== Rattus norvegicus Rpgrip1 (RPGR interacting protein 1) [A0A8I6A160] ==

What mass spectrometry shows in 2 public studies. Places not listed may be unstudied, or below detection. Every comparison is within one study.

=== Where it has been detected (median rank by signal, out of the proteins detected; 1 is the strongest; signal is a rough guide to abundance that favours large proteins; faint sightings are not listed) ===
testis — rank 1800 of 4400 (2 studies, 1700 to 1900)

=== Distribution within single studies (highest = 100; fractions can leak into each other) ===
testis 100

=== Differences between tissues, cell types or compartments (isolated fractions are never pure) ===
Rattus norvegicus | testis vs kidney | quantified only in testis (n=4)